# Salt stress-induced protein (SALT) in Oryza sativa

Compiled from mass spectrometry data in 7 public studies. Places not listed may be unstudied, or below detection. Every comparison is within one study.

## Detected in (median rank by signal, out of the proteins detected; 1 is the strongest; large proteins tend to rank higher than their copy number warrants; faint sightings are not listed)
* shoot (Oryza sativa with Rhizoctonia solani) [no. 230 of 4300 (1 study)]
* shoot [no. 240 of 4300 (1 study)]
* seedling [no. 240 of 4200 (1 study)]
* leaf (Oryza sativa with Magnaporthe oryzae) [no. 400 of 2300 (1 study)]
* leaf [no. 1000 of 7500 (3 studies, 39 to 1800)]
* leaf (Oryza sativa with Schizotetranychus oryzae) [no. 340 of 510 (1 study)]
* seed [no. 1300 of 6000 (1 study)]

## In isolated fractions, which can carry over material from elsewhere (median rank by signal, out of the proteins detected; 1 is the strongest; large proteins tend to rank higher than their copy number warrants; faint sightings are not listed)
* shoot, extracellular vesicles (Oryza sativa with Rhizoctonia solani) [no. 4 of 3300 (1 study)]
* shoot, extracellular vesicles [no. 110 of 3900 (1 study)]
* etiolated seedling, plasma membrane [no. 240 of 1500 (1 study)]

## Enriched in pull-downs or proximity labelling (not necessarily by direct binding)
* pull-downs from native extracts of 2-week-old rice seedlings | pull-down from GPX1-overexpressing line vs wild type | 12× (n=3)

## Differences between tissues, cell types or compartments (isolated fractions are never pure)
* Oryza sativa | seed vs leaf | 17× lower (n=3)